Zea mays Plasma membrane ATPase (ZEAMMB73_Zm00001d026490) [A0A1D6JGC6]

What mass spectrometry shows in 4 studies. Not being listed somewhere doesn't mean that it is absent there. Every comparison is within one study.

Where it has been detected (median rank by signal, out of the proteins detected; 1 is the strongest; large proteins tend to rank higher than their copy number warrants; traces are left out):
• root; rank 120 of 3700 (2 studies, 43 to 200)
• root (Zea mays with Herbaspirillum seropedicae); rank 100 of 1000 (1 study)
• leaf; rank 900 of 1700 (1 study)

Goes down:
• water stress vs well-watered [leaves of drought-tolerant popcorn inbred line L71 (Zea mays var. everta)]: 2.8× (n=3)